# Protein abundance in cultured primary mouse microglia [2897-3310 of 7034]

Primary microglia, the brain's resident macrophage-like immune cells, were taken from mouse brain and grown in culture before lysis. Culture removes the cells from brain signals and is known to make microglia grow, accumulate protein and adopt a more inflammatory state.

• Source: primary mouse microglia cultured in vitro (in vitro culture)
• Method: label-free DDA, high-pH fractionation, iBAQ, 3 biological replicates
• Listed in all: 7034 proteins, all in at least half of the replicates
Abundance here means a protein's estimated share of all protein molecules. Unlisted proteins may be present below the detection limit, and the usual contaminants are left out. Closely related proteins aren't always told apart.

| gene | name | abundance (ppm) |
| --- | --- | --- |
| Adissp | Adipose-secreted signaling protein | 13 |
| Wdr12 | Ribosome biogenesis protein WDR12 | 13 |
| Oasl2 | 2'-5'-oligoadenylate synthase-like protein 2 | 13 |
| Rwdd1 | RWD domain-containing protein 1 | 13 |
| Aaas | Aladin | 13 |
| Ncbp2 | Nuclear cap-binding protein subunit 2 | 13 |
| Chlsn | Cholesin | 13 |
| Otud6b | Deubiquitinase OTUD6B | 13 |
| Idua | Alpha-L-iduronidase | 13 |
| Fip1l1 | Pre-mRNA 3'-end-processing factor FIP1 | 13 |
| Ppox | Protoporphyrinogen oxidase | 13 |
| Ccdc134 | Coiled-coil domain-containing protein 134 | 13 |
| Atg16l1 | Autophagy-related protein 16-1 | 13 |
| Mrps34 | Small ribosomal subunit protein mS34 | 13 |
| Lpcat1 | Lysophosphatidylcholine acyltransferase 1 | 13 |
| Dip2b | Disco-interacting protein 2 homolog B | 13 |
| Stard5 | StAR-related lipid transfer protein 5 | 13 |
| Becn1 | Beclin-1 | 13 |
| Tbc1d9b | TBC1 domain family member 9B | 13 |
| Prg2 | Bone marrow proteoglycan | 13 |
| Zc3hav1 | Zinc finger CCCH-type antiviral protein 1 | 13 |
| Uckl1 | Uridine-cytidine kinase-like 1 | 13 |
| Gbp6 | Guanylate-binding protein 6 | 13 |
| Mtx2 | Metaxin-2 | 13 |
| Cd2bp2 | CD2 antigen cytoplasmic tail-binding protein 2 | 13 |
| Wdr11 | WD repeat-containing protein 11 | 13 |
| Gsk3a | Glycogen synthase kinase-3 alpha | 13 |
| Fgd3 | FYVE, RhoGEF and PH domain-containing protein 3 | 13 |
| Ranbp2 | E3 SUMO-protein ligase RanBP2 | 13 |
| Prpf38b | Pre-mRNA-splicing factor 38B | 13 |
| Ppard | Peroxisome proliferator-activated receptor delta | 13 |
| Ly9 | T-lymphocyte surface antigen Ly-9 | 13 |
| Npm3 | Nucleoplasmin-3 | 13 |
| Nfs1 | Cysteine desulfurase | 13 |
| Mafg | Transcription factor MafG | 13 |
| Ppie | Peptidyl-prolyl cis-trans isomerase E | 13 |
| Bicd2 | Protein bicaudal D homolog 2 | 13 |
| Guk1 | Guanylate kinase | 13 |
| Mrpl23 | Large ribosomal subunit protein uL23m | 13 |
| Tmem192 | Transmembrane protein 192 | 13 |
| Tmem106a | Transmembrane protein 106A | 13 |
| Ube2v2 | Ubiquitin-conjugating enzyme E2 variant 2 | 13 |
| Mrpl16 | Large ribosomal subunit protein uL16m | 13 |
| Ranbp10 | Ran-binding protein 10 | 13 |
| Nrxn1 | Neurexin-1 | 13 |
| Rab11a | Ras-related protein Rab-11A | 13 |
| Scly | Selenocysteine lyase | 13 |
| Rwdd4 | RWD domain-containing protein 4 | 13 |
| Ctbs | Di-N-acetylchitobiase | 13 |
| Mrpl4 | Large ribosomal subunit protein uL4m | 13 |
| Bpgm | Bisphosphoglycerate mutase | 13 |
| Poglut3 | Protein O-glucosyltransferase 3 | 13 |
| Pvr | Poliovirus receptor | 13 |
| Ciapin1 | Anamorsin | 12 |
| Pik3cg | Phosphatidylinositol 4,5-bisphosphate 3-kinase catalytic subunit gamma isoform | 12 |
| Ftsj1 | tRNA (cytidine(32)/guanosine(34)-2'-O)-methyltransferase | 12 |
| Vps33b | Vacuolar protein sorting-associated protein 33B | 12 |
| Akt1s1 | Proline-rich AKT1 substrate 1 | 12 |
| Ophn1 | Oligophrenin-1 | 12 |
| Mrpl39 | Large ribosomal subunit protein mL39 | 12 |
| Tp53rkb | EKC/KEOPS complex subunit Tp53rkb | 12 |
| Tbcel | Tubulin-specific chaperone cofactor E-like protein | 12 |
| Dock10 | Dedicator of cytokinesis protein 10 | 12 |
| Polr2c | DNA-directed RNA polymerase II subunit RPB3 | 12 |
| Ube2r2 | Ubiquitin-conjugating enzyme E2 R2 | 12 |
| Eif2b5 | Translation initiation factor eIF2B subunit epsilon | 12 |
| Letmd1 | LETM1 domain-containing protein 1 | 12 |
| Galm | Galactose mutarotase | 12 |
| Pcbd2 | Pterin-4-alpha-carbinolamine dehydratase 2 | 12 |
| Mrpl57 | Large ribosomal subunit protein mL63 | 12 |
| Abhd6 | Monoacylglycerol lipase ABHD6 | 12 |
| Ctnnb1 | Catenin beta-1 | 12 |
| Nudcd3 | NudC domain-containing protein 3 | 12 |
| Ccdc43 | Coiled-coil domain-containing protein 43 | 12 |
| Clns1a | Methylosome subunit pICln | 12 |
| Rabgap1 | Rab GTPase-activating protein 1 | 12 |
| Thumpd3 | tRNA (guanine(6)-N(2))-methyltransferase THUMP3 | 12 |
| Ovca2 | Esterase OVCA2 | 12 |
| Slc12a6 | Solute carrier family 12 member 6 | 12 |
| Cd274 | Programmed cell death 1 ligand 1 | 12 |
| Syvn1 | E3 ubiquitin-protein ligase synoviolin | 12 |
| Impact | Protein IMPACT | 12 |
| Txndc9 | Thioredoxin domain-containing protein 9 | 12 |
| Eefsec | Selenocysteine-specific elongation factor | 12 |
| Cd74 | H-2 class II histocompatibility antigen gamma chain | 12 |
| Brd2 | Bromodomain-containing protein 2 | 12 |
| Cyth1 | Cytohesin-1 | 12 |
| Rai14 | Ankycorbin | 12 |
| Pam16 | Mitochondrial import inner membrane translocase subunit TIM16 | 12 |
| Mtfmt | Methionyl-tRNA formyltransferase, mitochondrial | 12 |
| Clic6 | Chloride intracellular channel protein 6 | 12 |
| Hnrnph3 | Heterogeneous nuclear ribonucleoprotein H3 | 12 |
| Hspa13 | Heat shock 70 kDa protein 13 | 12 |
| Nup205 | Nucleoporin 205 | 12 |
| Fndc3a | Fibronectin type-III domain-containing protein 3A | 12 |
| Rbbp9 | Serine hydrolase RBBP9 | 12 |
| Sh3bgrl2 | SH3 domain-binding glutamic acid-rich-like protein 2 | 12 |
| Dpy19l1 | Protein C-mannosyl-transferase DPY19L1 | 12 |
| Selenof | Selenoprotein F | 12 |
| Golga3 | Golgin subfamily A member 3 | 12 |
| Igf2r | Cation-independent mannose-6-phosphate receptor | 12 |
| Rbms1 | RNA-binding motif, single-stranded-interacting protein 1 | 12 |
| Cstf3 | Cleavage stimulation factor subunit 3 | 12 |
| Ahnak2 | AHNAK nucleoprotein 2 | 12 |
| Fahd2a | Oxaloacetate tautomerase Fahd2a, mitochondrial | 12 |
| Pgs1 | CDP-diacylglycerol--glycerol-3-phosphate 3-phosphatidyltransferase, mitochondrial | 12 |
| Mgat1 | Alpha-1,3-mannosyl-glycoprotein 2-beta-N-acetylglucosaminyltransferase | 12 |
| Nt5dc2 | 5'-nucleotidase domain containing 2 | 12 |
| Rasal3 | RAS protein activator like-3 | 12 |
| Exosc8 | Exosome complex component RRP43 | 12 |
| Sumf2 | Inactive C-alpha-formylglycine-generating enzyme 2 | 12 |
| Slc16a1 | Monocarboxylate transporter 1 | 12 |
| Abca9 | ATP-binding cassette sub-family A member 9 | 12 |
| Polr2h | DNA-directed RNA polymerases I, II, and III subunit RPABC3 | 12 |
| Fes | Tyrosine-protein kinase Fes/Fps | 12 |
| Man1a1 | Mannosyl-oligosaccharide 1,2-alpha-mannosidase IA | 12 |
| Bloc1s2 | Biogenesis of lysosome-related organelles complex 1 subunit 2 | 12 |
| Eif2b3 | Translation initiation factor eIF2B subunit gamma | 12 |
| Yif1a | Protein YIF1A | 12 |
| Mindy2 | Ubiquitin carboxyl-terminal hydrolase MINDY-2 | 12 |
| Mob4 | MOB-like protein phocein | 12 |
| Rpl7l1 | Large ribosomal subunit protein uL30-like 1 | 12 |
| Slc8a1 | Sodium/calcium exchanger 1 | 12 |
| Nrf1 | Nuclear respiratory factor 1 | 12 |
| Pbxip1 | Pre-B-cell leukemia transcription factor-interacting protein 1 | 12 |
| Kif3b | Kinesin-like protein KIF3B | 12 |
| Pak1 | Serine/threonine-protein kinase PAK 1 | 12 |
| Thumpd1 | THUMP domain-containing protein 1 | 12 |
| Bola1 | BolA-like protein 1 | 12 |
| Ap3m2 | AP-3 complex subunit mu-2 | 12 |
| Slc20a2 | Sodium-dependent phosphate transporter 2 | 12 |
| Vps37a | Vacuolar protein sorting-associated protein 37A | 12 |
| Larp4 | La-related protein 4 | 12 |
| Mrps10 | Small ribosomal subunit protein uS10m | 12 |
| Mitf | Microphthalmia-associated transcription factor | 12 |
| Bag5 | BAG family molecular chaperone regulator 5 | 12 |
| Akap8 | A-kinase anchor protein 8 | 12 |
| Zpr1 | Zinc finger protein ZPR1 | 12 |
| Ckap5 | Cytoskeleton-associated protein 5 | 12 |
| Cdkn2aip | CDKN2A-interacting protein | 12 |
| Tmem65 | Transmembrane protein 65 | 12 |
| Ptges2 | Prostaglandin E synthase 2 | 12 |
| Rmdn1 | Regulator of microtubule dynamics protein 1 | 12 |
| Ndufb11 | NADH dehydrogenase [ubiquinone] 1 beta subcomplex subunit 11, mitochondrial | 12 |
| Dnajc10 | DnaJ homolog subfamily C member 10 | 12 |
| Tbc1d10a | TBC1 domain family member 10A | 12 |
| Dynlrb1 | Dynein light chain roadblock-type 1 | 12 |
| Peds1 | Plasmanylethanolamine desaturase 1 | 12 |
| Nek6 | Serine/threonine-protein kinase Nek6 | 12 |
| Slc25a22 | Mitochondrial glutamate carrier 1 | 12 |
| Cstf2 | Cleavage stimulation factor subunit 2 | 12 |
| Fblim1 | Filamin-binding LIM protein 1 | 12 |
| Myh10 | Myosin-10 | 11 |
| Ranbp9 | Ran-binding protein 9 | 11 |
| Nfam1 | NFAT activation molecule 1 | 11 |
| Mrps26 | Small ribosomal subunit protein mS26 | 11 |
| Tnc | Tenascin | 11 |
| Thbs4 | Thrombospondin-4 | 11 |
| Mmut | Methylmalonyl-CoA mutase, mitochondrial | 11 |
| Galc | Galactocerebrosidase | 11 |
| Uprt | Uracil phosphoribosyltransferase homolog | 11 |
| Ric8a | Chaperone Ric-8A | 11 |
| Dmac1 | Distal membrane-arm assembly complex protein 1 | 11 |
| Flot2 | Flotillin-2 | 11 |
| Vhl | von Hippel-Lindau disease tumor suppressor | 11 |
| Polr3b | DNA-directed RNA polymerase III subunit RPC2 | 11 |
| Nagpa | N-acetylglucosamine-1-phosphodiester alpha-N-acetylglucosaminidase | 11 |
| Exosc5 | Exosome complex component RRP46 | 11 |
| Ppp4r1 | Serine/threonine-protein phosphatase 4 regulatory subunit 1 | 11 |
| Tubg1 | Tubulin gamma-1 chain | 11 |
| Nup98 | Nuclear pore complex protein Nup98-Nup96 | 11 |
| Nosip | Nitric oxide synthase-interacting protein | 11 |
| Mapre3 | Microtubule-associated protein RP/EB family member 3 | 11 |
| Irf3 | Interferon regulatory factor 3 | 11 |
| Txlna | Alpha-taxilin | 11 |
| Mff | Mitochondrial fission factor | 11 |
| Nemf | Ribosome quality control complex subunit NEMF | 11 |
| Rcn3 | Reticulocalbin-3 | 11 |
| Lyrm4 | LYR motif-containing protein 4 | 11 |
| Plekha2 | Pleckstrin homology domain-containing family A member 2 | 11 |
| Dnajc2 | DnaJ homolog subfamily C member 2 | 11 |
| Ergic2 | Endoplasmic reticulum-Golgi intermediate compartment protein 2 | 11 |
| Pdia5 | Protein disulfide-isomerase A5 | 11 |
| Cul4b | Cullin-4B | 11 |
| Polr2a | DNA-directed RNA polymerase II subunit RPB1 | 11 |
| Tppp | Tubulin polymerization-promoting protein | 11 |
| Gga2 | ADP-ribosylation factor-binding protein GGA2 | 11 |
| Inpp1 | Inositol polyphosphate 1-phosphatase | 11 |
| Nifk | MKI67 FHA domain-interacting nucleolar phosphoprotein | 11 |
| Timm17b | Mitochondrial import inner membrane translocase subunit Tim17-B | 11 |
| Pfkm | ATP-dependent 6-phosphofructokinase, muscle type | 11 |
| Nufip2 | FMR1-interacting protein NUFIP2 | 11 |
| Rbpj | Recombining binding protein suppressor of hairless | 11 |
| Tomm40l | Mitochondrial import receptor subunit TOM40B | 11 |
| Abhd14b | Putative protein-lysine deacylase ABHD14B | 11 |
| Trappc8 | Trafficking protein particle complex 8 | 11 |
| Gtf2i | General transcription factor II-I | 11 |
| Nat2 | Arylamine N-acetyltransferase 2 | 11 |
| Tubal3 | Tubulin alpha chain-like 3 | 11 |
| Smpd2 | Sphingomyelin phosphodiesterase 2 | 11 |
| Gk | Glycerol kinase | 11 |
| Tmppe | Transmembrane protein with metallophosphoesterase domain | 11 |
| Armc8 | Armadillo repeat-containing protein 8 | 11 |
| Nup133 | Nuclear pore complex protein Nup133 | 11 |
| Cpox | Oxygen-dependent coproporphyrinogen-III oxidase, mitochondrial | 11 |
| Exosc2 | Exosome complex component RRP4 | 11 |
| Stub1 | E3 ubiquitin-protein ligase CHIP | 11 |
| Stx5 | Syntaxin-5 | 11 |
| Ate1 | Arginyl-tRNA--protein transferase 1 | 11 |
| Pals2 | Protein PALS2 | 11 |
| Tmem201 | Transmembrane protein 201 | 11 |
| Mtr | Methionine synthase | 11 |
| Msi2 | RNA-binding protein Musashi homolog 2 | 11 |
| Slc25a18 | Mitochondrial glutamate carrier 2 | 11 |
| Dnaja3 | DnaJ homolog subfamily A member 3, mitochondrial | 11 |
| Stxbp5 | Syntaxin-binding protein 5 | 11 |
| Ddx18 | ATP-dependent RNA helicase DDX18 | 11 |
| Exosc7 | Exosome complex exonuclease RRP42 | 11 |
| Arsg | Arylsulfatase G | 11 |
| Lss | Lanosterol synthase | 11 |
| Gmds | GDP-mannose 4,6 dehydratase | 11 |
| Mfap1b/Mfap1a | Microfibrillar-associated protein 1B | 11 |
| Ktn1 | Kinectin | 11 |
| Ccdc50 | Coiled-coil domain-containing protein 50 | 11 |
| Dnajc1 | DnaJ homolog subfamily C member 1 | 11 |
| Mtnd4 | NADH-ubiquinone oxidoreductase chain 4 | 11 |
| Ppm1b | Protein phosphatase 1B | 11 |
| Lemd2 | LEM domain-containing protein 2 | 11 |
| Pou2f1 | POU domain, class 2, transcription factor 1 | 11 |
| Wipi2 | WD repeat domain phosphoinositide-interacting protein 2 | 11 |
| Hspa4l | Heat shock 70 kDa protein 4L | 11 |
| Eif4e2 | Eukaryotic translation initiation factor 4E type 2 | 11 |
| Dnajc25 | DnaJ homolog subfamily C member 25 | 11 |
| Rmc1 | Regulator of MON1-CCZ1 complex | 11 |
| Rab6b | Ras-related protein Rab-6B | 11 |
| Mccc1 | Methylcrotonoyl-CoA carboxylase subunit alpha, mitochondrial | 11 |
| Mrps7 | Small ribosomal subunit protein uS7m | 11 |
| Kif2a | Kinesin-like protein KIF2A | 11 |
| Wdr81 | WD repeat-containing protein 81 | 11 |
| Jak1 | Tyrosine-protein kinase JAK1 | 11 |
| Gorasp1 | Golgi reassembly-stacking protein 1 | 11 |
| Abcd1 | ATP-binding cassette sub-family D member 1 | 11 |
| Trappc13 | Trafficking protein particle complex subunit 13 | 11 |
| Tgfbr1 | TGF-beta receptor type-1 | 11 |
| Rabgef1 | Rab5 GDP/GTP exchange factor | 11 |
| Plekhf1 | Pleckstrin homology domain-containing family F member 1 | 11 |
| Ptprj | Receptor-type tyrosine-protein phosphatase eta | 11 |
| Usp47 | Ubiquitin carboxyl-terminal hydrolase 47 | 11 |
| Nup107 | Nuclear pore complex protein Nup107 | 11 |
| Sntb2 | Beta-2-syntrophin | 11 |
| Ckmt1 | Creatine kinase U-type, mitochondrial | 11 |
| Reep3 | Receptor expression-enhancing protein 3 | 11 |
| Lrch3 | DISP complex protein LRCH3 | 11 |
| Atxn3 | Ataxin-3 | 11 |
| Sgsh | Heparan N-sulfatase | 11 |
| Trmt2a | tRNA (uracil-5-)-methyltransferase homolog A | 11 |
| Col6a1 | Collagen alpha-1(VI) chain | 11 |
| Rbm26 | RNA-binding protein 26 | 11 |
| G6pc3 | Glucose-6-phosphatase 3 | 11 |
| Sipa1 | Signal-induced proliferation-associated protein 1 | 11 |
| Bcl2l13 | Bcl-2-like protein 13 | 11 |
| Tmem175 | Endosomal/lysosomal proton channel TMEM175 | 11 |
| Dbn1 | Drebrin | 11 |
| Arid1a | AT-rich interactive domain-containing protein 1A | 11 |
| Akap12 | A-kinase anchor protein 12 | 11 |
| Dpp9 | Dipeptidyl peptidase 9 | 11 |
| Casp7 | Caspase-7 | 11 |
| Slco2b1 | Solute carrier organic anion transporter family member 2B1 | 11 |
| Wdr46 | WD repeat-containing protein 46 | 11 |
| Pdlim2 | PDZ and LIM domain protein 2 | 11 |
| Slc4a2 | Anion exchange protein 2 | 11 |
| Fcgr4 | Low affinity immunoglobulin gamma Fc region receptor III-A | 10 |
| Mrpl11 | Large ribosomal subunit protein uL11m | 10 |
| Tjp2 | Tight junction protein 2 | 10 |
| Slc25a24 | Mitochondrial adenyl nucleotide antiporter SLC25A24 | 10 |
| Smad3 | Mothers against decapentaplegic homolog 3 | 10 |
| Parva | Alpha-parvin | 10 |
| Hdgfl2 | Hepatoma-derived growth factor-related protein 2 | 10 |
| Trip12 | E3 ubiquitin-protein ligase TRIP12 | 10 |
| Zmat2 | Zinc finger matrin-type protein 2 | 10 |
| Son | Protein SON | 10 |
| Slc44a1 | Choline transporter-like protein 1 | 10 |
| Fez2 | Fasciculation and elongation protein zeta-2 | 10 |
| Iba57 | Iron-sulfur cluster assembly factor IBA57, mitochondrial | 10 |
| Nup50 | Nuclear pore complex protein Nup50 | 10 |
| Fam98c | Family with sequence similarity 98, member C | 10 |
| Adcy7 | Adenylate cyclase type 7 | 10 |
| Vcpip1 | Deubiquitinating protein VCPIP1 | 10 |
| Gna12 | Guanine nucleotide-binding protein subunit alpha-12 | 10 |
| Ube2q1 | Ubiquitin-conjugating enzyme E2 Q1 | 10 |
| Tmem63a | Mechanosensitive cation channel TMEM63A | 10 |
| Rab3d | Ras-related protein Rab-3D | 10 |
| Strip1 | Striatin-interacting protein 1 | 10 |
| Tkfc | Triokinase/FMN cyclase | 10 |
| Carm1 | Histone-arginine methyltransferase CARM1 | 10 |
| Gga3 | ADP-ribosylation factor-binding protein GGA3 | 10 |
| Cggbp1 | CGG triplet repeat-binding protein 1 | 10 |
| Mrrf | Ribosome-recycling factor, mitochondrial | 10 |
| Pelp1 | Proline-, glutamic acid- and leucine-rich protein 1 | 10 |
| Ube2l6 | Ubiquitin/ISG15-conjugating enzyme E2 L6 | 10 |
| Cln6 | Ceroid-lipofuscinosis, neuronal 6 | 10 |
| Map4k4 | Mitogen-activated protein kinase kinase kinase kinase 4 | 10 |
| Yipf3 | Protein YIPF3 | 10 |
| Olfml3 | Olfactomedin-like protein 3 | 10 |
| Myd88 | Myeloid differentiation primary response protein MyD88 | 10 |
| Tmx4 | Thioredoxin-related transmembrane protein 4 | 10 |
| Srp19 | Signal recognition particle 19 kDa protein | 10 |
| Rbm42 | RNA-binding protein 42 | 10 |
| Nt5c3a | Cytosolic 5'-nucleotidase 3A | 10 |
| Gosr1 | Golgi SNAP receptor complex member 1 | 10 |
| Ggct | Gamma-glutamylcyclotransferase | 10 |
| Runx1 | Runt-related transcription factor 1 | 10 |
| Akap10 | A-kinase anchor protein 10, mitochondrial | 10 |
| Plcd1 | 1-phosphatidylinositol 4,5-bisphosphate phosphodiesterase delta-1 | 10 |
| Zc3h6 | Zinc finger CCCH domain-containing protein 6 | 10 |
| Kif3a | Kinesin-like protein KIF3A | 10 |
| Tor4a | Torsin-4A | 10 |
| Frmd4a | FERM domain-containing protein 4A | 10 |
| Psip1 | PC4 and SFRS1-interacting protein | 10 |
| Znf326 | DBIRD complex subunit ZNF326 | 10 |
| Tmem179b | Transmembrane protein 179B | 10 |
| Thoc6 | THO complex subunit 6 homolog | 10 |
| Rdh14 | Retinol dehydrogenase 14 | 10 |
| Echdc1 | Ethylmalonyl-CoA decarboxylase | 10 |
| Cript | Cysteine-rich PDZ-binding protein | 10 |
| Polr3h | DNA-directed RNA polymerase III subunit RPC8 | 10 |
| Cog5 | Conserved oligomeric Golgi complex subunit 5 | 10 |
| Cdc23 | Cell division cycle protein 23 homolog | 10 |
| Seh1l | Nucleoporin SEH1 | 10 |
| Parp3 | Protein mono-ADP-ribosyltransferase PARP3 | 10 |
| Baz1b | Tyrosine-protein kinase BAZ1B | 10 |
| Aldh1b1 | Aldehyde dehydrogenase X, mitochondrial | 10 |
| Nup43 | Nucleoporin Nup43 | 10 |
| Ssh3 | Protein phosphatase Slingshot homolog 3 | 10 |
| Nelfa | Negative elongation factor A | 10 |
| Dap3 | Small ribosomal subunit protein mS29 | 10 |
| Nedd4 | E3 ubiquitin-protein ligase NEDD4 | 10 |
| Hectd3 | E3 ubiquitin-protein ligase HECTD3 | 10 |
| Agfg2 | Arf-GAP domain and FG repeat-containing protein 2 | 9.9 |
| Nab2 | NGFI-A-binding protein 2 | 9.9 |
| Abitram | Protein Abitram | 9.9 |
| Ube2d1 | Ubiquitin-conjugating enzyme E2 D1 | 9.9 |
| Cdc42se1 | CDC42 small effector protein 1 | 9.9 |
| Exosc9 | Exosome complex component RRP45 | 9.9 |
| Timm13 | Mitochondrial import inner membrane translocase subunit Tim13 | 9.9 |
| Slc23a2 | Solute carrier family 23 member 2 | 9.9 |
| Selenot | Thioredoxin reductase-like selenoprotein T | 9.9 |
| Thoc1 | THO complex subunit 1 | 9.9 |
| Tbc1d17 | TBC1 domain family member 17 | 9.9 |
| Ccdc88b | Coiled-coil domain-containing protein 88B | 9.9 |
| Pds5b | Sister chromatid cohesion protein PDS5 homolog B | 9.9 |
| Atg4b | Cysteine protease ATG4B | 9.9 |
| Tns1 | Tensin-1 | 9.9 |
| Lrp2 | Low-density lipoprotein receptor-related protein 2 | 9.8 |
| Cirbp | Cold-inducible RNA-binding protein | 9.8 |
| Cmtm3 | CKLF-like MARVEL transmembrane domain-containing protein 3 | 9.8 |
| Mrpl15 | Large ribosomal subunit protein uL15m | 9.8 |
| Rabep1 | Rab GTPase-binding effector protein 1 | 9.8 |
| Spi1 | Transcription factor PU.1 | 9.8 |
| Zfr | Zinc finger RNA-binding protein | 9.8 |
| Hmga2 | High mobility group protein HMGI-C | 9.8 |
| Mrpl27 | Large ribosomal subunit protein bL27m | 9.8 |
| Golga7 | Golgin subfamily A member 7 | 9.7 |
| Psen1 | Presenilin-1 | 9.7 |
| Atf3 | Cyclic AMP-dependent transcription factor ATF-3 | 9.7 |
| Apobec1 | C->U-editing enzyme APOBEC-1 | 9.7 |
| Fundc2 | FUN14 domain-containing protein 2 | 9.7 |
| Sp1 | Transcription factor Sp1 | 9.7 |
| Lancl1 | Glutathione S-transferase LANCL1 | 9.7 |
| Ndufaf2 | NADH dehydrogenase [ubiquinone] 1 alpha subcomplex assembly factor 2 | 9.7 |
| Cpsf7 | Cleavage and polyadenylation specificity factor subunit 7 | 9.7 |
| Vrk2 | Serine/threonine-protein kinase VRK2 | 9.7 |
| Fn3krp | Ketosamine-3-kinase | 9.7 |
| Nfatc2 | Nuclear factor of activated T-cells, cytoplasmic 2 | 9.7 |
| Pik3r4 | Phosphoinositide 3-kinase regulatory subunit 4 | 9.7 |
| Abcf3 | ATP-binding cassette sub-family F member 3 | 9.7 |
| Fkbp9 | Peptidyl-prolyl cis-trans isomerase FKBP9 | 9.7 |
| Smcr8 | Guanine nucleotide exchange protein SMCR8 | 9.7 |
| Ring1 | E3 ubiquitin-protein ligase RING1 | 9.6 |
| Klc2 | Kinesin light chain 2 | 9.6 |
| Ncoa5 | Nuclear receptor coactivator 5 | 9.6 |
| Gfm1 | Elongation factor G, mitochondrial | 9.6 |
| Sin3a | Paired amphipathic helix protein Sin3a | 9.6 |
| Pum1 | Pumilio homolog 1 | 9.6 |
| Borcs5 | BLOC-1-related complex subunit 5 | 9.6 |
| Kat2b | Histone acetyltransferase KAT2B | 9.6 |
| Faf1 | FAS-associated factor 1 | 9.6 |
| Dennd6a | Protein DENND6A | 9.6 |
| Slc44a2 | Choline transporter-like protein 2 | 9.6 |
| Mthfr | Methylenetetrahydrofolate reductase (NADPH) | 9.6 |
| Enpp1 | Ectonucleotide pyrophosphatase/phosphodiesterase family member 1 | 9.6 |
| Wac | WW domain-containing adapter protein with coiled-coil | 9.5 |
| Irf8 | Interferon regulatory factor 8 | 9.5 |
| Isca1 | Iron-sulfur cluster assembly 1 homolog, mitochondrial | 9.5 |
| Ctsf | Cathepsin F | 9.5 |
| Mia3 | Transport and Golgi organization protein 1 homolog | 9.5 |
| Tbpl1 | TATA box-binding protein-like 1 | 9.5 |
| Nlrp3 | NACHT, LRR and PYD domains-containing protein 3 | 9.5 |
| Snrnp27 | U4/U6.U5 small nuclear ribonucleoprotein 27 kDa protein | 9.5 |
| Inpp5k | Inositol polyphosphate 5-phosphatase K | 9.5 |
| Praf2 | PRA1 family protein 2 | 9.5 |
| Septin6 | Septin-6 | 9.5 |
| Agtrap | Type-1 angiotensin II receptor-associated protein | 9.5 |
| Alg11 | GDP-Man:Man(3)GlcNAc(2)-PP-Dol alpha-1,2-mannosyltransferase | 9.5 |
| Parp12 | Protein mono-ADP-ribosyltransferase PARP12 | 9.5 |
| Abcc1 | Multidrug resistance-associated protein 1 | 9.5 |
| Ada | Adenosine deaminase | 9.5 |
| Chm | Rab proteins geranylgeranyltransferase component A 1 | 9.4 |
| Polr1c | DNA-directed RNA polymerases I and III subunit RPAC1 | 9.4 |
| Cnot2 | CCR4-NOT transcription complex subunit 2 | 9.4 |
| Ppil3 | Peptidyl-prolyl cis-trans isomerase-like 3 | 9.4 |
| Pwp1 | Periodic tryptophan protein 1 homolog | 9.4 |
| Ndufc2 | NADH dehydrogenase [ubiquinone] 1 subunit C2 | 9.4 |
| Fads1 | Acyl-CoA (8-3)-desaturase | 9.4 |